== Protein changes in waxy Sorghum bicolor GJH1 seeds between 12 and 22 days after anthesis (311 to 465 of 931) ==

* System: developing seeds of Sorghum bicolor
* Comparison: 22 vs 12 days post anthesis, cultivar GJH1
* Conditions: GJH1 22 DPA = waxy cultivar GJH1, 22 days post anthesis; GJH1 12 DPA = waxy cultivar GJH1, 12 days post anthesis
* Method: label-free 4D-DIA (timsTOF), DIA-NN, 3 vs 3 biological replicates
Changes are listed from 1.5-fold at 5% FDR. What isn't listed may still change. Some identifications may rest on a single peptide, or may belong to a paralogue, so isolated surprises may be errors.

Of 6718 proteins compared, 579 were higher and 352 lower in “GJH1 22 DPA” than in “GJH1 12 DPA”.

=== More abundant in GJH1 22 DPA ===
gene name,accession,name,fold,same direction in,q
SORBI_3006G069300,C5YFV4,Carbonic anhydrase,3.6x,3/3,0.003
SORBI_3005G110000,C5Y256,Bifunctional inhibitor/plant lipid transfer protein/seed storage helical domain-containing protein,3.6x,3/3,0.006
SORBI_3008G062200,A0A1B6PBQ9,3-methyl-2-oxobutanoate dehydrogenase (2-methylpropanoyl-transferring),3.6x,3/3,0.008
SORBI_3003G085300,A0A1B6Q242,Bowman-Birk serine protease inhibitors family domain-containing protein,3.6x,3/3,3e-05
SORBI_3003G321000,C5XMB9,AB hydrolase-1 domain-containing protein,3.6x,3/3,0.03
SORBI_3001G231600,C5WZI6,Ketoreductase domain-containing protein,3.6x,3/3,0.002
SORBI_3001G385900,C5X1Q1,PH domain-containing protein,3.5x,3/3,4e-05
SORBI_3010G231900,C5Z861,Phytocyanin domain-containing protein,3.5x,3/3,6e-05
SORBI_3003G437300,A0A1W0W1K8,Sulfotransferase,3.5x,3/3,0.0003
SORBI_3010G228700,C5Z7U3,Uncharacterized protein,3.5x,2/2,0.02
SORBI_3001G196700,C5WW86,Serine carboxypeptidase S28 family protein,3.4x,3/3,3e-05
SORBI_3003G350400,C5XPM9,Osmotin-like protein,3.4x,3/3,0.0002
SORBI_3002G107400,A0A1W0W3A8,FAD-binding PCMH-type domain-containing protein,3.4x,3/3,3e-05
SORBI_3006G153600,C5YCH5,Isochorismatase-like domain-containing protein,3.4x,3/3,0.0001
SORBI_3001G048900,A0A1B6QHC4,EF-hand domain-containing protein,3.4x,3/3,0.0001
SORBI_3008G078900,C5YTT7,Enoyl reductase (ER) domain-containing protein,3.4x,3/3,3e-05
SORBI_3006G210500,A0A1B6PMZ2,Uncharacterized protein,3.4x,3/3,0.0002
Sb03g046810,P84516,Cationic peroxidase SPC4,3.3x,3/3,8e-05
SORBI_3001G058800,C5WX88,Cysteine proteinase,3.3x,3/3,0.0005
SORBI_3006G143600,C5YBZ6,Caleosin,3.3x,3/3,5e-05
SORBI_3003G397600,C5XFL1,Uncharacterized protein,3.3x,3/3,0.0004
SORBI_3009G010000,C5YYF6,Uncharacterized protein,3.3x,3/3,0.0004
SORBI_3009G241900,C5YW34,Oleosin,3.3x,3/3,0.0008
SORBI_3005G224500,C5Y8G7,Peptidase A1 domain-containing protein,3.3x,3/3,6e-06
SORBI_3003G051400,A0A1W0VVV2,Cytochrome c oxidase subunit 5C,3.3x,3/3,9e-05
SORBI_3002G020900,C5X8P1,Glycine-rich protein,3.2x,3/3,0.02
SORBI_3001G384100,C5X1N6,"phosphoglycerate mutase (2,3-diphosphoglycerate-independent)",3.2x,3/3,0.0003
SORBI_3003G419500,C5XHP9,Peptidase A1 domain-containing protein,3.2x,3/3,0.0001
SORBI_3007G211400,C5YIS8,Leucine-rich repeat-containing N-terminal plant-type domain-containing protein,3.2x,3/3,0.003
SORBI_3001G372500,C5WZT3,UDP-glucose 4-epimerase,3.2x,3/3,0.0003
SORBI_3001G498900,A0A1B6QQF7,Uncharacterized protein,3.2x,3/3,4e-05
SORBI_3010G170300,C5Z4Q6,"4-hydroxy-7-methoxy-3-oxo-3,4-dihydro-2H-1,4-benzoxazin-2-yl glucosidebeta-D-glucosidase",3.2x,3/3,0.0007
SORBI_3008G184000,C5YSW1,Peptidase A1 domain-containing protein,3.2x,3/3,0.0009
SORBI_3002G185100,A0A1W0W4Z5,succinate dehydrogenase,3.2x,3/3,0.002
SORBI_3006G034400,C5YDD2,Amine oxidase,3.2x,3/3,4e-05
SORBI_3006G034300,C5YDD1,transketolase,3.1x,3/3,0.0001
SORBI_3006G154300,C5YCI1,Alpha-amylase/subtilisin inhibitor,3.1x,3/3,3e-05
SORBI_3003G241200,C5XF95,MI domain-containing protein,3.1x,3/3,0.02
SORBI_3008G022600,A0A1B6PAX4,Calcium uniporter protein C-terminal domain-containing protein,3.1x,2/2,0.02
SORBI_3001G307000,C5WTE9,DUF7733 domain-containing protein,3.1x,3/3,0.004
SORBI_3002G107000,A0A1B6QAE5,FAD-binding PCMH-type domain-containing protein,3.1x,3/3,0.009
SORBI_3006G094000,C5Y981,Pectinesterase inhibitor domain-containing protein,3.1x,3/3,0.005
SORBI_3003G310200,A0A1B6Q6B8,Copper transport protein,3x,3/3,0.03
SORBI_3002G231600,C5X303,Glutathione S-transferase,3x,3/3,0.001
SORBI_3006G160700,A0A1Z5RE49,Beta-fructofuranosidase,3x,3/3,0.0004
SORBI_3003G294800,A0A1W0VZG8,Phytocyanin domain-containing protein,3x,3/3,4e-05
SORBI_3004G335500,A0A194YSZ1,Carboxypeptidase,3x,3/3,0.001
SORBI_3008G184500,A0A1Z5R7L5,Peptidase A1 domain-containing protein,3x,3/3,0.002
SORBI_3009G014600,C5YYK2,Phospholipase A1,3x,3/3,0.002
SORBI_3003G036700,A0A1B6Q148,cytokinin dehydrogenase,3x,3/3,0.0006
SORBI_3010G211100,C5Z745,Uncharacterized protein,3x,3/3,0.02
SORBI_3008G135600,C5YPY7,Osmotin-like protein,3x,3/3,0.0004
SORBI_3008G037000,A0A1Z5R4K7,Purple acid phosphatase,3x,3/3,0.0002
SORBI_3002G273600,C5X663,Cytochrome P450,2.9x,3/3,0.004
SORBI_3003G425300,A0A1W0W1E3,Phytochromobilin synthase,2.9x,3/3,0.006
SORBI_3006G043600,A0A1B6PK40,Uncharacterized protein,2.9x,3/3,0.004
SORBI_3006G081200,C5YGH7,Phosphatidylinositol-specific phospholipase C X domain-containing protein,2.9x,3/3,6e-05
SORBI_3009G009800,C5YYF4,Subtilisin-chymotrypsin inhibitor-2A,2.9x,3/3,0.0004
SORBI_3008G027300,A0A1B6PB14,Rx N-terminal domain-containing protein,2.9x,3/3,0.03
SORBI_3002G043400,A0A1B6Q975,Uncharacterized protein,2.9x,3/3,0.0005
SORBI_3006G277600,C5YB25,Peroxidase,2.9x,3/3,0.009
SORBI_3002G370300,A0A1W0W7B3,Pectinesterase,2.9x,3/3,0.0004
SORBI_3006G274300,A0A1Z5RGP3,Late embryogenesis abundant protein LEA-2 subgroup domain-containing protein,2.9x,3/3,0.0002
SORBI_3002G391100,C5X3B9,Peroxiredoxin,2.9x,3/3,3e-05
SORBI_3002G421300,A0A1B6QGF1,PH domain-containing protein,2.9x,3/3,0.0002
SORBI_3004G113100,C5XZ59,PABS domain-containing protein,2.9x,3/3,0.05
SORBI_3007G192200,C5YHR7,Bifunctional inhibitor/plant lipid transfer protein/seed storage helical domain-containing protein,2.9x,3/3,0.01
SORBI_3001G012000,C5WSW2,4-hydroxyphenylacetaldehyde oxime monooxygenase,2.8x,3/3,0.002
SORBI_3001G166500,A0A1B6QJC4,Fe2OG dioxygenase domain-containing protein,2.8x,3/3,4e-05
SORBI_3006G100332,A0A1Z5RD34,Pterin-binding domain-containing protein,2.8x,3/3,0.004
SORBI_3010G147600,C5Z372,Reticulon-like protein,2.8x,3/3,0.0001
SORBI_3003G331700,C5XN52,Thaumatin-like protein,2.8x,3/3,2e-05
SORBI_3006G146200,A0A1B6PM07,Uncharacterized protein,2.8x,3/3,0.0001
SORBI_3001G126900,A0A1B6QIQ9,Oleosin,2.8x,3/3,0.03
SORBI_3001G374600,A0A1B6QN98,Desiccation-related protein PCC13-62,2.8x,3/3,0.0001
SORBI_3005G215601,A0A1Z5RKA4,Bowman-Birk serine protease inhibitors family domain-containing protein,2.8x,3/3,0.04
SORBI_3003G217632,A0A1W0VYG9,DUF642 domain-containing protein,2.7x,3/3,0.0001
SORBI_3006G178400,C5YDY7,L-ascorbate oxidase,2.7x,3/3,0.0006

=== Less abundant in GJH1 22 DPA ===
gene name,protein id,protein,fold,same direction in,q
SORBI_3003G230600,C5XEH0,Factor of DNA methylation 1-5/IDN2 domain-containing protein,2.3x,3/3,0.005
SORBI_3001G142000,C5WQ96,Deoxyuridine 5'-triphosphate nucleotidohydrolase,2.3x,3/3,0.0005
SORBI_3002G027600,C5X8V2,non-specific serine/threonine protein kinase,2.3x,3/3,0.0009
SORBI_3001G009300,C5WS18,Derlin,2.3x,3/3,0.003
SORBI_3009G244900,C5YWF1,Methyltransferase,2.3x,3/3,0.009
atpA,A1E9S1,"ATP synthase subunit alpha, chloroplastic",2.3x,3/3,0.0002
SORBI_3003G083300,C5XQT4,aldehyde oxygenase (deformylating),2.3x,3/3,0.01
SORBI_3009G143100,C5YY74,"Cytochrome b6-f complex iron-sulfur subunit, chloroplastic",2.2x,3/3,0.001
SORBI_3008G030600,A0A1B6PBT7,Non-specific lipid-transfer protein,2.2x,3/3,0.0001
SORBI_3010G005500,C5Z269,"Ferredoxin--NADP reductase, chloroplastic",2.2x,3/3,0.007
SORBI_3008G030700,C5YRL0,Non-specific lipid-transfer protein,2.2x,3/3,0.007
SORBI_3001G131400,A0A1Z5S5G9,Thioesterase domain-containing protein,2.2x,3/3,0.003
SORBI_3010G223200,A0A194YKU6,AAA+ ATPase domain-containing protein,2.2x,3/3,0.0007
SORBI_3006G102800,C5Y9Q7,Major facilitator superfamily (MFS) profile domain-containing protein,2.2x,3/3,0.01
SORBI_3009G087000,C5YV76,DNA replication licensing factor MCM6,2.2x,3/3,0.001
SORBI_3006G006100,C5YBM2,Uncharacterized protein,2.2x,3/3,0.003
SORBI_3008G030100,A0A1B6PB28,Chalcone-flavonone isomerase family protein,2.2x,3/3,0.0006
SORBI_3002G316700,A0A1B6QEH8,F-ATPase gamma subunit,2.2x,3/3,8e-05
SORBI_3010G277600,C5Z2L8,Photosystem II stability/assembly factor,2.1x,3/3,0.01
SORBI_3001G189000,A0A1B6QJR7,Peroxidase,2.1x,3/3,0.004
SORBI_3004G339700,A0A194YSW1,At4g14310 8-bladed propeller domain-containing protein,2.1x,2/2,0.03
SORBI_3007G043000,A0A1B6PFH4,Factor of DNA methylation 1-5/IDN2 domain-containing protein,2.1x,3/3,0.03
SORBI_3003G183700,C5XMX5,DNA replication licensing factor MCM4,2.1x,3/3,0.0006
SORBI_3004G319800,C5XTN5,"20 kDa chaperonin, chloroplastic",2.1x,3/3,7e-05
SORBI_3006G049100,C5YEE0,Uncharacterized protein,2.1x,3/3,0.02
SORBI_3004G069500,C5XWZ2,Uncharacterized protein,2x,3/3,0.006
SORBI_3003G323600,C5XME1,Protein translation factor SUI1 homolog,2x,3/3,0.03
SORBI_3001G488000,C5WVX5,Uncharacterized protein,2x,3/3,0.01
SORBI_3004G313100,C5XTH3,1-aminocyclopropane-1-carboxylate oxidase 1,2x,3/3,0.007
MCM7,A0A1B6PDC2,DNA replication licensing factor MCM7,2x,3/3,0.003
SORBI_3005G213300,A0A1B6PTV7,Retrovirus-related Pol polyprotein from transposon TNT 1-94-like beta-barrel domain-containing protein,2x,3/3,0.02
SORBI_3001G041800,C5WW04,Mg-protoporphyrin IX chelatase,2x,3/3,0.006
SORBI_3008G103700,A0A1B6PCW2,Protein SPIRAL1-like 3,2x,3/3,0.004
SORBI_3009G185800,C5Z0D7,Protein translation factor SUI1 homolog,2x,3/3,0.007
SORBI_3006G111100,C5YA79,Bet v I/Major latex protein domain-containing protein,2x,3/3,0.0005
SORBI_3006G009000,C5YBP8,VWFA domain-containing protein,2x,3/3,0.01
SORBI_3004G171500,C5XU50,BHLH domain-containing protein,2x,3/3,0.01
SORBI_3002G338100,C5XBJ0,Uncharacterized protein,2x,3/3,0.02
SORBI_3004G211833,A0A1Z5RNH5,Cytochrome c oxidase subunit,2x,3/3,0.04
SORBI_3003G370000,C5XR87,"Photosystem II 22 kDa protein, chloroplastic",2x,3/3,0.04
SORBI_3002G278800,C5X6V0,Uncharacterized protein,2x,3/3,0.02
SORBI_3010G233800,C5Z876,KOW domain-containing protein,2x,3/3,0.007
SORBI_3003G300300,A0A1B6Q655,HTH La-type RNA-binding domain-containing protein,2x,3/3,0.04
Sb0019s004400,C6JS28,DNA replication licensing factor MCM2,2x,3/3,0.0009
SORBI_3004G024600,C5XT69,Lil3 protein,1.9x,3/3,0.02
SORBI_3008G118800,C5YPE7,Uncharacterized protein,1.9x,3/3,0.01
SORBI_3002G249800,C5X4H2,Uncharacterized protein,1.9x,3/3,0.001
SORBI_3002G374400,A0A1B6QFJ9,Erect panicle 2 protein,1.9x,3/3,0.03
SORBI_3006G133700,C5YBG0,BZIP domain-containing protein,1.9x,3/3,0.02
SORBI_3001G364800,C5WZL4,Mo25 family protein,1.9x,3/3,0.03
SORBI_3007G053400,C5YHF9,AUGMIN subunit 7,1.9x,3/3,0.05
SORBI_3010G072900,C5Z5Z4,thioredoxin-dependent peroxiredoxin,1.9x,3/3,0.02
SORBI_3009G049400,C5Z0I0,Kinesin-like protein,1.9x,3/3,0.02
SORBI_3003G360700,C5XQF6,Phospholipid/glycerol acyltransferase domain-containing protein,1.9x,3/3,0.02
SORBI_3004G000700,C5XRG4,Fe2OG dioxygenase domain-containing protein,1.9x,3/3,0.005
SORBI_3009G060300,A0A1B6P6W1,Alliinase C-terminal domain-containing protein,1.9x,3/3,0.03
SORBI_3009G066100,C5Z178,Glycosyltransferase,1.9x,3/3,0.04
SORBI_3009G239400,A0A1B6PAD0,Bifunctional inhibitor/plant lipid transfer protein/seed storage helical domain-containing protein,1.9x,2/2,0.05
SORBI_3003G261100,C5XGU1,Uncharacterized protein,1.9x,3/3,0.006
SORBI_3010G052200,C5Z4W3,Caffeoyl-CoA O-methyltransferase,1.9x,3/3,0.002
SORBI_3002G036000,A0A1B6Q918,(S)-2-hydroxy-acid oxidase,1.9x,3/3,0.0009
SORBI_3007G009700,C5YLV8,Survival of motor neuron-related-splicing factor 30,1.9x,3/3,0.004
SORBI_3006G024500,A0A1B6PJL8,CBS domain-containing protein,1.9x,3/3,0.002
SORBI_3008G131200,C5YPU7,Uncharacterized protein,1.9x,3/3,0.001
SORBI_3004G214000,C5XXM4,adenine phosphoribosyltransferase,1.9x,3/3,0.0006
SORBI_3004G001300,A0A194YLZ3,glycerate dehydrogenase,1.9x,2/2,0.04
SORBI_3004G037200,C5XUJ6,Terpene cyclase/mutase family member,1.9x,3/3,0.003
SORBI_3004G105100,C5XYY5,Peroxidase,1.9x,3/3,0.01
SORBI_3007G191800,A0A1B6PIV1,TOG domain-containing protein,1.9x,3/3,0.02
atpE,A1E9T0,"ATP synthase epsilon chain, chloroplastic",1.9x,2/2,0.01
SORBI_3008G051000,C5YSM6,Mg-protoporphyrin IX chelatase,1.9x,3/3,0.004
SORBI_3009G053600,C5Z0M0,Carboxypeptidase,1.9x,3/3,0.01
SORBI_3004G060900,C5XW81,Protein kinase domain-containing protein,1.9x,3/3,0.009
SORBI_3004G047100,A0A1Z5RKZ2,Uncharacterized protein,1.9x,3/3,0.008
SORBI_3004G201100,A0A194YQR9,flavonoid 3'-monooxygenase,1.8x,3/3,0.003
SORBI_3002G367600,C5XDV2,Uncharacterized protein,1.8x,3/3,0.01
SORBI_3007G019000,C5YMC5,Small ribosomal subunit protein uS15 N-terminal domain-containing protein,1.8x,3/3,0.008